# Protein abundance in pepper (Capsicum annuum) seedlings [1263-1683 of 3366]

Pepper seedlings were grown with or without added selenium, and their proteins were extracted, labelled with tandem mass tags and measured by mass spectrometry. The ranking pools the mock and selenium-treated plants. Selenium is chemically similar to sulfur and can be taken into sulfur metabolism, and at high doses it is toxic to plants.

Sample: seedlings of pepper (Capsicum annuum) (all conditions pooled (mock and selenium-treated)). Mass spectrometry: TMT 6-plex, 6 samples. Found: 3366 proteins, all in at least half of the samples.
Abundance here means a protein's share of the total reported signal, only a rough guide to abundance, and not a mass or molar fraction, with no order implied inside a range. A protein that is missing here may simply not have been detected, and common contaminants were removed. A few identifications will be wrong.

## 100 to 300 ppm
gene,protein_name
eIF5A2,Eukaryotic translation initiation factor 5A
GATA,"Glutamyl-tRNA(Gln) amidotransferase subunit A, chloroplastic/mitochondrial"
GATB,"Glutamyl-tRNA(Gln) amidotransferase subunit B, chloroplastic/mitochondrial"
GCP2,Probable tRNA N6-adenosine threonylcarbamoyltransferase
MK2,Mitogen-activated protein kinase 2
nad9,NADH dehydrogenase [ubiquinone] iron-sulfur protein 3
SRP1,Stress-related protein 1
T459_00045,Uncharacterized protein
T459_00327,PR5-like protein
T459_00329,Osmotin-like protein OSML15
T459_00393,Protein HOTHEAD
T459_00401,MINDY deubiquitinase domain-containing protein
T459_00431,Subtilisin-like protease SBT1.7
T459_00460,"Clp protease-related protein, chloroplastic"
T459_00483,SNARE-interacting protein KEULE
T459_00514,Bifunctional inhibitor/plant lipid transfer protein/seed storage helical domain-containing protein
T459_00543,Monocopper oxidase-like protein SKS2
T459_00593,"Heat shock 22 kDa protein, mitochondrial"
T459_00672,Ribosomal protein S7
T459_00731,"Light-harvesting complex-like protein 3 isotype 1, chloroplastic"
T459_00764,Haloacid dehalogenase-like hydrolase domain-containing protein Sgpp
T459_00793,EndoU domain-containing protein
T459_00850,Abscisic acid receptor PYL1
T459_01010,Vacuolar protein sorting-associated protein 62
T459_01017,60S ribosomal protein L13
T459_01019,Acyl-CoA-binding protein
T459_01073,ATP-binding cassette sub-family E member 1
T459_01079,AP-4 complex subunit epsilon
T459_01134,Patatin
T459_01139,ABC transporter C family member 2
T459_01148,Eukaryotic translation initiation factor 3 subunit G
T459_01185,Protein kinase domain-containing protein
T459_01412,NADH dehydrogenase [ubiquinone] 1 beta subcomplex subunit 9
T459_01482,"Arginase 1, mitochondrial"
T459_01517,C2 domain-containing protein
T459_01672,Bifunctional inhibitor/plant lipid transfer protein/seed storage helical domain-containing protein
T459_01713,NAD(P)-binding domain-containing protein
T459_01817,Molybdopterin biosynthesis protein CNX1
T459_01823,Serrate RNA effector molecule
T459_01854,Serine/threonine-protein phosphatase
T459_01943,Peptidase A1 domain-containing protein
T459_01945,Peptidase A1 domain-containing protein
T459_01973,Uncharacterized protein
T459_02127,Phytochrome B
T459_02143,YTH domain-containing family protein 1
T459_02227,Eukaryotic translation initiation factor 5A
T459_02341,Ribosomal protein L15
T459_02414,Coenzyme Q-binding protein COQ10 START domain-containing protein
T459_02497,Clustered mitochondria protein
T459_02641,"Protoporphyrinogen oxidase, chloroplastic"
T459_02887,Methionyl/Valyl/Leucyl/Isoleucyl-tRNA synthetase anticodon-binding domain-containing protein
T459_02911,"1-deoxy-D-xylulose-5-phosphate synthase, chloroplastic"
T459_02922,"Bifunctional 3-dehydroquinate dehydratase/shikimate dehydrogenase, chloroplastic"
T459_03058,Probable glutathione S-transferase
T459_03079,GPI inositol-deacylase
T459_03103,EF-hand domain-containing protein
T459_03162,Dynamin-related protein 1E
T459_03229,Pentatricopeptide repeat-containing protein
T459_03238,Nucleoside diphosphate kinase
T459_03243,"Glycine--tRNA ligase 2, chloroplastic/mitochondrial"
T459_03291,T-complex protein 1 subunit alpha
T459_03305,NADP-dependent D-sorbitol-6-phosphate dehydrogenase
T459_03329,Methionine aminopeptidase 2
T459_03358,MD-2-related lipid-recognition domain-containing protein
T459_03361,t-SNARE coiled-coil homology domain-containing protein
T459_03652,Peptidylprolyl isomerase
T459_03965,Uncharacterized protein
T459_04004,"PGR5-like protein 1B, chloroplastic"
T459_04050,Hyaluronan/mRNA-binding protein domain-containing protein
T459_04208,Protein mago nashi-like protein
T459_04247,Aspartic proteinase
T459_04304,ATP-dependent Clp protease proteolytic subunit
T459_04313,CARD domain-containing protein
T459_04540,Casein kinase II subunit alpha-1
T459_04546,60S ribosomal protein L26
T459_04585,Uncharacterized protein
T459_04592,Exocyst complex component SEC10
T459_04708,Alpha-amylase isozyme 2A
T459_04754,K Homology domain-containing protein
T459_04880,5-epiaristolochene synthase
T459_04887,Transmembrane protein
T459_04894,V-type proton ATPase subunit F
T459_05000,CSC1-like protein ERD4
T459_05058,Putative glutathione S-transferase parC
T459_05214,GDSL esterase/lipase
T459_05277,SH3 domain-containing protein
T459_05291,"Carboxyl-terminal-processing peptidase 1, chloroplastic"
T459_05297,Coatomer subunit zeta-2
T459_05393,Protein transport protein Sec61 subunit alpha
T459_05437,Protein kinase domain-containing protein
T459_05631,Stem-specific protein TSJT1
T459_05643,2-carboxy-D-arabinitol-1-phosphatase
T459_05676,AB hydrolase-1 domain-containing protein
T459_05801,"Multiple organellar RNA editing factor 5, mitochondrial"
T459_05812,Bifunctional riboflavin kinase/FMN phosphatase
T459_05888,"5-adenylylsulfate reductase 3, chloroplastic"
T459_05891,L-ascorbate oxidase-like protein
T459_05920,Leucine--tRNA ligase
T459_05933,Plant UBX domain-containing protein 4
T459_05980,PsbP C-terminal domain-containing protein
T459_06128,Thiol-disulfide oxidoreductase LTO1
T459_06176,Protein STRICTOSIDINE SYNTHASE-LIKE 6
T459_06321,"Succinate dehydrogenase [ubiquinone] flavoprotein subunit 2, mitochondrial"
T459_06362,Soluble inorganic pyrophosphatase
T459_06619,"NADH dehydrogenase [ubiquinone] iron-sulfur protein 4, mitochondrial"
T459_07021,Uncharacterized protein
T459_07024,Lamin-like protein
T459_07026,Chorismate mutase
T459_07094,GTP-binding protein YPTC4
T459_07289,Late blight resistance protein homolog R1A-10
T459_07329,Glycine-rich protein
T459_07384,Putative sucrose-phosphate synthase 1
T459_07602,"Malate dehydrogenase, glyoxysomal"
T459_07782,Putative methyltransferase PMT8
T459_07952,DUF3700 domain-containing protein
T459_07954,Uncharacterized protein
T459_07962,DNA damage-binding protein 1
T459_07978,Putative aldo-keto reductase 1
T459_08052,Beta-galactosidase
T459_08160,Lipoxygenase
T459_08188,Developmentally-regulated GTP-binding protein 2
T459_08194,"Threonine synthase 1, chloroplastic"
T459_08372,Peptide chain release factor 1
T459_08373,Spermatogenesis-associated protein 20-like TRX domain-containing protein
T459_08439,G3BP-like protein
T459_08475,dihydrolipoyllysine-residue succinyltransferase
T459_08527,Rhodanese domain-containing protein
T459_08744,GTP-binding protein TypA/BipA-like protein
T459_08835,Histone H2A
T459_08975,"Electron transfer flavoprotein subunit alpha, mitochondrial"
T459_08997,Putative mannose-1-phosphate guanylyltransferase 2
T459_09010,Signal recognition particle subunit SRP68
T459_09149,Acid beta-fructofuranosidase
T459_09260,Membrane steroid-binding protein 1
T459_09283,Uncharacterized protein
T459_09337,Tubulin beta chain
T459_09384,"Protein RETICULATA-RELATED 3, chloroplastic-like"
T459_09498,"Putative NADH dehydrogenase [ubiquinone] 1 alpha subcomplex subunit 5, mitochondrial"
T459_09515,Reticulon-like protein
T459_09609,Pentatricopeptide repeat-containing protein
T459_09638,Protein phosphatase 2C 57
T459_09682,"Pyridoxal reductase, chloroplastic"
T459_09948,Wound-induced proteinase inhibitor 2
T459_09963,Asparagine--tRNA ligase
T459_10250,DUF1118 domain-containing protein
T459_10403,5-AMP-activated serine/threonine-protein kinase catalytic subunit alpha
T459_10416,"Ribulose-phosphate 3-epimerase, chloroplastic"
T459_10425,"PsbP-like protein 1, chloroplastic"
T459_10460,"Glucan endo-1,3-beta-glucosidase, basic vacuolar isoform"
T459_10596,Glycerol kinase
T459_10712,Aldose 1-epimerase
T459_10716,Translocon at the outer membrane of chloroplasts 64
T459_10765,Peptidylprolyl isomerase
T459_10865,Putative pyridoxal 5-phosphate synthase subunit PDX1
T459_10881,Coatomer subunit beta-1
T459_10891,"N-alpha-acetyltransferase 16, NatA auxiliary subunit"
T459_11501,RuvB-like helicase
T459_11508,Ubiquitin domain-containing protein DSK2b
T459_11659,14-3-3-like protein
T459_11796,Universal stress protein A-like protein
T459_11824,Mitochondrial outer membrane protein porin 2
T459_11983,Ammonium transporter
T459_12044,"UPF0160 protein MYG1, mitochondrial"
T459_12166,Uncharacterized protein
T459_12219,UDP-sugar pyrophosphorylase
T459_12251,TOM1-like protein 2
T459_12437,Abscisic stress-ripening protein 3
T459_12439,Abscisic stress-ripening protein 3
T459_12446,Methenyltetrahydrofolate synthase domain-containing protein
T459_12461,Nuclear transport factor 2
T459_12482,Endochitinase B
T459_12524,Ras-related protein Rab7
T459_12567,IST1-like protein
T459_12626,Putative beta-D-xylosidase 6
T459_13310,Thioredoxin
T459_13382,DUF3119 family protein
T459_13383,"Rhodanese-like domain-containing protein 4A, chloroplastic"
T459_13399,Tubulin beta chain
T459_13458,L-ascorbate oxidase-like protein
T459_13506,Dolichyl-diphosphooligosaccharide--protein glycosyltransferase subunit 1
T459_13511,Papaya proteinase 4
T459_13540,Protein kinase domain-containing protein
T459_13580,"Protochlorophyllide-dependent translocon component 52, chloroplastic"
T459_13689,Nuclear pore protein
T459_13779,"15.7 kDa heat shock protein, peroxisomal"
T459_13902,"2-oxoglutarate dehydrogenase, mitochondrial"
T459_13909,UDP-glucuronic acid decarboxylase 6
T459_13932,"Protein CHAPERONE-LIKE PROTEIN OF POR1, chloroplastic"
T459_13951,"PsbP domain-containing protein 2, chloroplastic"
T459_14009,Chaperone protein dnaJ 2
T459_14034,"Glycine--tRNA ligase 1, mitochondrial"
T459_14057,DEAD-box ATP-dependent RNA helicase 34
T459_14062,"Histidinol-phosphate aminotransferase, chloroplastic"
T459_14191,Pyruvate kinase
T459_14204,FRIGIDA-like protein
T459_14443,BRO1 domain-containing protein
T459_14798,Uncharacterized protein
T459_14915,HMG-Y-related protein B
T459_15098,Superoxide dismutase
T459_15118,Alpha-soluble NSF attachment protein
T459_15219,Pleiotropic drug resistance protein 1
T459_15302,Pectinesterase
T459_15304,26S proteasome non-ATPase regulatory subunit 1 homolog
T459_15358,60S ribosomal protein L6
T459_15366,Putative-like protein
T459_15378,Putative histone-arginine methyltransferase CARM1
T459_15418,Putative acyl-CoA dehydrogenase IBR3
T459_15420,Ras-related protein RABD2a
T459_15433,Protein transport protein SEC23
T459_15490,Copper transport protein ATX1
T459_15564,Uncharacterized protein
T459_16365,Ferritin
T459_16482,Delta-1-pyrroline-5-carboxylate synthase
T459_16502,"Putative zinc metalloprotease EGY2, chloroplastic"
T459_16511,Alpha-soluble NSF attachment protein
T459_16524,Pectinesterase
T459_16558,"Internal alternative NAD(P)H-ubiquinone oxidoreductase A1, mitochondrial"
T459_16627,Acyl-[acyl-carrier-protein] desaturase
T459_16661,"Putative hydroxyacylglutathione hydrolase 2, chloroplast"
T459_16793,NAD(P)-binding Rossmann-fold superfamily protein
T459_16844,"NAD kinase 2, chloroplastic"
T459_16899,YbaK/aminoacyl-tRNA synthetase-associated domain-containing protein
T459_16964,Hyaluronan/mRNA-binding protein domain-containing protein
T459_16968,FAD-binding domain-containing protein
T459_17106,Putative lipid-binding protein
T459_17207,Vacuolar protein-sorting-associated protein 11-like protein
T459_17369,Transmembrane 9 superfamily member
T459_17501,Lipoyl-binding domain-containing protein
T459_17593,40S ribosomal protein S7
T459_17638,SH3 domain-containing protein
T459_17651,Biotin carboxyl carrier protein of acetyl-CoA carboxylase
T459_17733,Short-chain type dehydrogenase/reductase
T459_17768,Peroxisomal membrane protein PEX14
T459_17901,"50S ribosomal protein L29, chloroplastic"
T459_18299,Tubulin beta chain
T459_18310,Uncharacterized protein
T459_18312,Thylakoid soluble phosphoprotein TSP9
T459_18323,Pleckstrin-like proteiny domain-containing protein 1
T459_18374,"Adrenodoxin-like protein, mitochondrial"
T459_18379,"Photosystem I reaction center subunit XI, chloroplastic"
T459_18405,60S ribosomal protein L10
T459_18466,GST C-terminal domain-containing protein
T459_18508,Fatty-acid-binding protein 1
T459_18706,Calmodulin-binding protein 60 E
T459_18901,Lipocalin/cytosolic fatty-acid binding domain-containing protein
T459_18913,Lysosomal Pro-X carboxypeptidase
T459_19076,12-oxophytodienoate reductase 3
T459_19298,Pre-mRNA-processing-splicing factor 8
T459_19344,"3-hydroxyisobutyryl-CoA hydrolase-like protein 4, mitochondrial"
T459_19366,Dolichyl-diphosphooligosaccharide--protein glycosyltransferase subunit 2
T459_19369,Prefoldin subunit 1
T459_19406,Putative glucose-6-phosphate 1-epimerase
T459_19581,Bet v I/Major latex protein domain-containing protein
T459_19615,"ATP synthase subunit alpha, mitochondrial"
T459_19753,Methyltransferase type 11 domain-containing protein
T459_19927,1-aminocyclopropane-1-carboxylate oxidase 1
T459_19945,Stress-response A/B barrel domain-containing protein
T459_20093,Endochitinase B
T459_20294,Cytochrome
T459_20363,Uncharacterized protein
T459_20388,Serine/threonine-protein phosphatase 5
T459_20507,"Solanesyl-diphosphate synthase 2, chloroplastic"
T459_20522,"UDP-glucose 4,6-dehydratase"
T459_20558,Endothelial differentiation-related factor 1-like protein
T459_20829,dihydrolipoyllysine-residue succinyltransferase
T459_20854,Syntaxin-51
T459_20856,Cell division protein FtsZ
T459_20870,C2 domain-containing protein
T459_20949,Heat shock protein 90-2
T459_21027,Enoyl reductase (ER) domain-containing protein
T459_21040,"Peroxisomal 2,4-dienoyl-CoA reductase"
T459_21070,"Photosystem II 10 kDa polypeptide, chloroplastic"
T459_21134,26S proteasome non-ATPase regulatory subunit 7
T459_21190,Protein kinase domain-containing protein
T459_21299,C2 domain-containing protein
T459_21340,Methylthioribose-1-phosphate isomerase
T459_21355,Aminoacyl tRNA synthase complex-interacting multifunctional protein 1
T459_21438,Uncharacterized protein
T459_21456,Serine hydroxymethyltransferase
T459_21577,Importin subunit alpha
T459_21588,Delta-1-pyrroline-5-carboxylate synthase
T459_21780,"Riboflavin biosynthesis protein PYRD, chloroplastic"
T459_21878,"Eukaryotic translation initiation factor 1A, X-chromosomal"
T459_21997,Uncharacterized protein
T459_22112,Cytochrome 98A1
T459_22218,Prefoldin subunit 6
T459_22245,DNA-damage-repair/toleration protein
T459_22330,Phosphoglycerate mutase-like protein AT74
T459_22357,Cell division protein FtsZ
T459_22397,Glucosamine 6-phosphate N-acetyltransferase
T459_22522,Uncharacterized protein
T459_22589,Cell division cycle protein 48-like protein
T459_22659,Serine carboxypeptidase-like 50
T459_22737,Putative glutathione S-transferase
T459_22761,Polygalacturonase inhibitor
T459_22880,Uncharacterized protein
T459_22916,MOSC domain-containing protein
T459_22967,Aldo-keto reductase family 4 member C11
T459_23015,"Protein RETICULATA, chloroplastic"
T459_23019,Uracil phosphoribosyltransferase
T459_23145,"Arogenate dehydrogenase 1, chloroplastic"
T459_23312,40S ribosomal protein S24
T459_23760,Malate dehydrogenase
T459_23835,50S ribosomal protein L13
T459_24176,Leucine-rich repeat extensin-like protein 5
T459_24179,Arf-GAP domain-containing protein
T459_24627,Amine oxidase domain-containing protein
T459_24643,Ureidoglycolate hydrolase
T459_24731,Phosphoenolpyruvate carboxylase
T459_24757,Peroxisomal (S)-2-hydroxy-acid oxidase GLO1
T459_24834,Proteasome subunit alpha type
T459_24850,"Prohibitin-6, mitochondrial"
T459_24918,Diacylglycerol kinase
T459_24963,PLAT domain-containing protein
T459_24967,GB1/RHD3-type G domain-containing protein
T459_25002,"Triose phosphate/phosphate translocator, chloroplastic"
T459_25685,Ras-related protein RABE1e
T459_25702,Saposin B-type domain-containing protein
T459_25761,Translin
T459_25797,"Serine/threonine-protein kinase STN8, chloroplastic"
T459_25802,Enolase
T459_26154,Splicing factor U2af small subunit A
T459_26238,Ubiquitin-conjugating enzyme E2 variant 1C
T459_26311,Sucrose-phosphatase 2
T459_26350,Tropinone reductase 2
T459_26353,V-type proton ATPase subunit
T459_26443,40S ribosomal protein S28
T459_26518,Eukaryotic translation initiation factor 3 subunit E
T459_26819,Cysteine--tRNA ligase
T459_26865,Serine/threonine-protein phosphatase 2A 65 kDa regulatory subunit A alpha isoform
T459_26980,"Protein CHUP1, chloroplastic"
T459_27143,Argininosuccinate synthase
T459_27183,Erlin-2
T459_27442,Glutathione S-transferase U16
T459_27586,AP-1 complex subunit gamma
T459_27705,Alpha-D-phosphohexomutase alpha/beta/alpha domain-containing protein
T459_27732,Proteasome subunit beta type
T459_27964,DNA-damage-repair/toleration protein
T459_28168,"Inner membrane protein PPF-1, chloroplastic"
T459_28280,"Calcium-transporting ATPase 4, endoplasmic reticulum-type"
T459_28332,Phototropin-2
T459_28437,SHSP domain-containing protein
T459_28483,Protein STRICTOSIDINE SYNTHASE-LIKE 3
T459_28540,Protein TPLATE
T459_28555,Bifunctional nitrilase/nitrile hydratase NIT4
T459_28572,Uridine 5-monophosphate synthase
T459_28588,N-carbamoylputrescine amidase
T459_28615,Carboxypeptidase
T459_28652,acid phosphatase
T459_29092,Fumarylacetoacetase
T459_29119,Uncharacterized protein
T459_29283,Isocitrate dehydrogenase
T459_29285,Alcohol dehydrogenase-like C-terminal domain-containing protein
T459_29464,"PsbP domain-containing protein 7, chloroplastic"
T459_29467,60S ribosomal protein L38
T459_29624,Acetylglutamate kinase
T459_29649,Dihydrolipoamide acetyltransferase component of pyruvate dehydrogenase complex
T459_29836,"NAD(P)H-quinone oxidoreductase subunit O, chloroplastic"
T459_30113,MICOS complex subunit MIC60
T459_30115,Peptidylprolyl isomerase
T459_30180,"Protein LUTEIN DEFICIENT 5, chloroplastic"
T459_30251,V-type proton ATPase subunit G
T459_30371,Vacuolar protein sorting-associated protein 26B
T459_30402,Superoxide dismutase
T459_30519,ATP-dependent zinc metalloprotease FtsH
T459_30552,Cytochrome c oxidase subunit 6b-1
T459_30554,Dihydroxy-acid/6-phosphogluconate dehydratase C-terminal domain-containing protein
T459_30628,Glutathione peroxidase
T459_30693,ATP synthase A/B type C-terminal domain-containing protein
T459_30710,NAD(P)-binding domain-containing protein
T459_30828,Cysteine proteinase RD21a
T459_31012,glutathione transferase
T459_31053,Tryptophan--tRNA ligase
T459_31111,4-coumarate--CoA ligase-like 4
T459_31213,protein-serine/threonine phosphatase
T459_31342,Uncharacterized protein
T459_31415,S-adenosylmethionine synthase
T459_31445,PTI1-like tyrosine-protein kinase 3
T459_31994,Fe2OG dioxygenase domain-containing protein
T459_32045,"Chlorophyll a-b binding protein, chloroplastic"
T459_32113,Phosphatidylinositol-specific phospholipase C X domain-containing protein
T459_32134,Senescence domain-containing protein
T459_32187,Methylthioribose kinase
T459_32189,Basic secretory protease
T459_32266,Aspartate--tRNA(Asp/Asn) ligase
T459_32302,"Putative ribose-5-phosphate isomerase 4, chloroplastic"
T459_32308,S1 motif domain-containing protein
T459_32399,Hexosyltransferase
T459_32465,Phosphoribosylamine--glycine ligase
T459_32681,Nascent polypeptide-associated complex subunit alpha-like protein 3
T459_32806,Ubiquitin carboxyl-terminal hydrolase 12
T459_32868,60S ribosomal protein L27a
T459_32892,UspA domain-containing protein
T459_32963,DUF1995 domain-containing protein
T459_32995,Xaa-Pro aminopeptidase P
T459_33123,Mitochondrial Rho GTPase
T459_33179,Uncharacterized protein
T459_33211,"6-phosphofructo-2-kinase/fructose-2, 6-bisphosphatase"
T459_33255,60S ribosomal protein L8
T459_33263,NAD(P)H dehydrogenase (Quinone)
T459_33291,"Thioredoxin M1, chloroplastic"
T459_33298,Eukaryotic initiation factor 4A-2
T459_33309,"Glycerol-3-phosphate dehydrogenase SDP6, mitochondrial"
T459_33318,Elongation factor 1-delta
T459_33442,Clu domain-containing protein
T459_33532,"CBS domain-containing protein CBSX2, chloroplastic"
T459_33740,Peptidyl-prolyl cis-trans isomerase
T459_33934,"Histidine--tRNA ligase, cytoplasmic"
T459_33941,Putative leucine-rich repeat receptor-like protein kinase
T459_33974,Protein FLX-like 3
T459_34105,ATP-dependent Clp protease proteolytic subunit
T459_34146,Ubiquitin carboxyl-terminal hydrolase 12
T459_34159,"Multiple organellar RNA editing factor 6, mitochondrial"
T459_34207,"Bifunctional phosphatase IMPL2, chloroplastic"
T459_34348,CBS domain-containing protein CBSCBSPB1
T459_34493,Serine/threonine-protein phosphatase 2A 55 kDa regulatory subunit B
T459_34595,GTP-binding protein SAR1B
T459_34652,"ATP synthase subunit alpha, chloroplastic"
T459_34815,"RAP annotation release 2, galactose-binding-like domain protein"
T459_34955,soluble epoxide hydrolase
T459_35023,"Anthranilate phosphoribosyltransferase, chloroplastic"